== Subcellular protein localization map of human HaCaT keratinocytes under control conditions [1-139 of 279] ==

HaCaT is a spontaneously immortalized human skin keratinocyte line. The cells were broken open and separated into fractions, and mass spectrometry measured how each protein spread across those fractions. Proteins that fractionate alongside known markers of an organelle were assigned to that compartment. This map describes unirradiated cells.

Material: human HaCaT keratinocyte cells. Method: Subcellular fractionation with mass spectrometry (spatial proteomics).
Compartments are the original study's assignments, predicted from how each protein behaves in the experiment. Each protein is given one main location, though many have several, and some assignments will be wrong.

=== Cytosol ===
AARS1 (Alanine--tRNA ligase, cytoplasmic) [P49588]; ACAP1 (Arf-GAP with coiled-coil, ANK repeat and PH domain-containing protein 1) [Q15027]: UniProt's location: recycling endosome membrane; ACAT2 (Acetyl-CoA acetyltransferase, cytosolic) [Q9BWD1]; ACLY (ATP-citrate synthase) [P53396]; ACOT7 (Cytosolic acyl coenzyme A thioester hydrolase) [O00154]; ACTG1 (Actin, cytoplasmic 2) [P63261]; AHCY (Adenosylhomocysteinase) [P23526]; AK1 (Adenylate kinase isoenzyme 1) [P00568]; AKR1A1 (Aldo-keto reductase family 1 member A1) [P14550]; ALDH1A3 (Retinaldehyde dehydrogenase 3) [P47895]; ALDH3A1 (Aldehyde dehydrogenase, dimeric NADP-preferring) [P30838]; ALDH7A1 (Alpha-aminoadipic semialdehyde dehydrogenase) [P49419]; ALDH9A1 (4-trimethylaminobutyraldehyde dehydrogenase) [P49189]; ALDOA (Fructose-bisphosphate aldolase A) [P04075]; ANP32A (Acidic leucine-rich nuclear phosphoprotein 32 family member A) [P39687]; ANP32B (Acidic leucine-rich nuclear phosphoprotein 32 family member B) [Q92688].
ANXA1 (Annexin A1) [P04083]; ANXA11 (Annexin A11) [P50995]; ANXA3 (Annexin A3) [P12429]; ANXA4 (Annexin A4) [P09525]: UniProt's location: zymogen granule membrane; ANXA5 (Annexin A5) [P08758]; ANXA8 (Annexin A8) [P13928]; APRT (Adenine phosphoribosyltransferase) [P07741]; ARHGDIA (Rho GDP-dissociation inhibitor 1) [P52565]; ARHGDIB (Rho GDP-dissociation inhibitor 2) [P52566]; ASS1 (Argininosuccinate synthase) [P00966]; ATIC (Bifunctional purine biosynthesis protein ATIC) [P31939]; BOLA2 (BolA-like protein 2) [Q9H3K6]; CA2 (Carbonic anhydrase 2) [P00918]; CAP1 (Adenylyl cyclase-associated protein 1) [Q01518]: UniProt's location: cell membrane; CAPG (Macrophage-capping protein) [P40121]; CAPN2 (Calpain-2 catalytic subunit) [P17655].
CAPNS1 (Calpain small subunit 1) [P04632]; CAPZA1 (F-actin-capping protein subunit alpha-1) [P52907]; CAPZA2 (F-actin-capping protein subunit alpha-2) [P47755]; CAPZB (F-actin-capping protein subunit beta) [P47756]; CARS1 (Cysteine--tRNA ligase, cytoplasmic) [P49589]; CBR1 (Carbonyl reductase [NADPH] 1) [P16152]; CBX3 (Chromobox protein homolog 3) [Q13185]: UniProt's location: nucleus; CCDC6 (Coiled-coil domain-containing protein 6) [Q16204]; CDC37 (Hsp90 co-chaperone Cdc37) [Q16543]; CFL1 (Cofilin-1) [P23528]; CHCHD2 (Coiled-coil-helix-coiled-coil-helix domain-containing protein 2) [Q9Y6H1]: UniProt's location: nucleus and mitochondrion; CHMP4B (Charged multivesicular body protein 4b) [Q9H444]; CHORDC1 (Cysteine and histidine-rich domain-containing protein 1) [Q9UHD1]; CLIC1 (Chloride intracellular channel protein 1) [O00299]; CLIC4 (Chloride intracellular channel protein 4) [Q9Y696]; CNDP2 (Cytosolic non-specific dipeptidase) [Q96KP4].
CNPY2 (Protein canopy homolog 2) [Q9Y2B0]: UniProt's location: endoplasmic reticulum; COMT (Catechol O-methyltransferase) [P21964]; COPS3 (COP9 signalosome complex subunit 3) [Q9UNS2]; COPS4 (COP9 signalosome complex subunit 4) [Q9BT78]; COTL1 (Coactosin-like protein) [Q14019]; CPNE1 (Copine-1) [Q99829]; CPNE3 (Copine-3) [O75131]; CRABP2 (Cellular retinoic acid-binding protein 2) [P29373]; CRYZ (Quinone oxidoreductase) [Q08257]; CSNK2A1 (Casein kinase II subunit alpha) [P68400]: UniProt's location: nucleus; CSNK2B (Casein kinase II subunit beta) [P67870]: UniProt's location: nucleus; CYRIB (CYFIP-related Rac1 interactor B) [Q9NUQ9]: UniProt's location: membrane and mitochondrion; DBNL (Drebrin-like protein) [Q9UJU6]; DCPS (m7GpppX diphosphatase) [Q96C86]; DDT (D-dopachrome decarboxylase) [P30046]; DPYSL2 (Dihydropyrimidinase-related protein 2) [Q16555].
DPYSL3 (Dihydropyrimidinase-related protein 3) [Q14195]; DSTN (Destrin) [P60981]; DUT (Deoxyuridine 5'-triphosphate nucleotidohydrolase, mitochondrial) [P33316]: UniProt's location: nucleus and mitochondrion; EFHD2 (EF-hand domain-containing protein D2) [Q96C19]: UniProt's location: membrane raft; EIF6 (Eukaryotic translation initiation factor 6) [P56537]; ELOC (Elongin-C) [Q15369]: UniProt's location: nucleus; ENO1 (Alpha-enolase) [P06733]; ERO1A (ERO1-like protein alpha) [Q96HE7]: UniProt's location: endoplasmic reticulum and Golgi; FBP1 (Fructose-1,6-bisphosphatase 1) [P09467]; FH (Fumarate hydratase, mitochondrial) [P07954]; FKBP1A (Peptidyl-prolyl cis-trans isomerase FKBP1A) [P62942]; FKBP4 (Peptidyl-prolyl cis-trans isomerase FKBP4) [Q02790]; FSCN1 (Fascin) [Q16658]; G6PD (Glucose-6-phosphate 1-dehydrogenase) [P11413]; GANAB (Neutral alpha-glucosidase AB) [Q14697]: UniProt's location: endoplasmic reticulum and Golgi; GARS1 (Glycine--tRNA ligase) [P41250].
GART (Trifunctional purine biosynthetic protein adenosine-3) [P22102]; GCLM (Glutamate--cysteine ligase regulatory subunit) [P48507]; GDI2 (Rab GDP dissociation inhibitor beta) [P50395]; GLO1 (Lactoylglutathione lyase) [Q04760]; GLRX3 (Glutaredoxin-3) [O76003]; GLUL (Glutamine synthetase) [P15104]; GMPS (GMP synthase [glutamine-hydrolyzing]) [P49915]; GOT1 (Aspartate aminotransferase, cytoplasmic) [P17174]; GPI (Glucose-6-phosphate isomerase) [P06744]; GSN (Gelsolin) [P06396]; GSPT1 (Eukaryotic peptide chain release factor GTP-binding subunit ERF3A) [P15170]; GSR (Glutathione reductase, mitochondrial) [P00390]; GSTO1 (Glutathione S-transferase omega-1) [P78417]; GSTP1 (Glutathione S-transferase P) [P09211]; HAT1 (Histone acetyltransferase type B catalytic subunit) [O14929]; HDGF (Hepatoma-derived growth factor) [P51858].
HINT1 (Adenosine 5'-monophosphoramidase HINT1) [P49773]; HPGD (15-hydroxyprostaglandin dehydrogenase [NAD(+)]) [P15428]; HSP90AA1 (Heat shock protein HSP 90-alpha) [P07900]; HSP90AB1 (Heat shock protein HSP 90-beta) [P08238]; HSP90AB2P (Putative heat shock protein HSP 90-beta 2) [Q58FF8]; HSPA1B (Heat shock 70 kDa protein 1B) [P0DMV9]; HSPA4 (Heat shock 70 kDa protein 4) [P34932]; HSPA8 (Heat shock cognate 71 kDa protein) [P11142]; HSPB1 (Heat shock protein beta-1) [P04792]; HSPH1 (Heat shock protein 105 kDa) [Q92598]; IDH1 (Isocitrate dehydrogenase [NADP] cytoplasmic) [O75874]; IGBP1 (Immunoglobulin-binding protein 1) [P78318]; IL18 (Interleukin-18) [Q14116]; IMPDH2 (Inosine-5'-monophosphate dehydrogenase 2) [P12268]; ITPA (Inosine triphosphate pyrophosphatase) [Q9BY32]; IVL (Involucrin) [P07476].
LARS1 (Leucine--tRNA ligase, cytoplasmic) [Q9P2J5]; LDHA (L-lactate dehydrogenase A chain) [P00338]; LDHB (L-lactate dehydrogenase B chain) [P07195]; LGALS1 (Galectin-1) [P09382]; LGALS7 (Galectin-7) [P47929]; LYPLA1 (Acyl-protein thioesterase 1) [O75608]; MCM2 (DNA replication licensing factor MCM2) [P49736]: UniProt's location: nucleus and chromosome; MCM4 (DNA replication licensing factor MCM4) [P33991]: UniProt's location: nucleus and chromosome; MCM6 (DNA replication licensing factor MCM6) [Q14566]: UniProt's location: nucleus and chromosome; MCM7 (DNA replication licensing factor MCM7) [P33993]: UniProt's location: nucleus and chromosome; MDH1 (Malate dehydrogenase, cytoplasmic) [P40925]; MIF (Macrophage migration inhibitory factor) [P14174]; MTPN (Myotrophin) [P58546]; MYDGF (Myeloid-derived growth factor) [Q969H8]: UniProt's location: secreted and endoplasmic reticulum; NAA15 (N-alpha-acetyltransferase 15, NatA auxiliary subunit) [Q9BXJ9]; NACA (Nascent polypeptide-associated complex subunit alpha, muscle-specific form) [E9PAV3].
NAMPT (Nicotinamide phosphoribosyltransferase) [P43490]; NANS (N-acetylneuraminate-9-phosphate synthase) [Q9NR45]; NAP1L1 (Nucleosome assembly protein 1-like 1) [P55209]; NAP1L4 (Nucleosome assembly protein 1-like 4) [Q99733]; NARS1 (Asparagine--tRNA ligase, cytoplasmic) [O43776]; NASP (Nuclear autoantigenic sperm protein) [P49321]; NEDD8 (Ubiquitin-like protein NEDD8) [Q15843]: UniProt's location: nucleus; NHERF1 (Na(+)/H(+) exchange regulatory cofactor NHE-RF1) [O14745]; NIT2 (Omega-amidase NIT2) [Q9NQR4]; NME2 (Nucleoside diphosphate kinase B) [P22392]; NPEPPS (Puromycin-sensitive aminopeptidase) [P55786].

The cytosolic assignments include metabolic enzymes such as transaldolase and cytoplasmic aspartate aminotransferase, along with the aminoacyl-tRNA synthetase AARS1 and galectin-7, a galectin typical of stratified epithelia.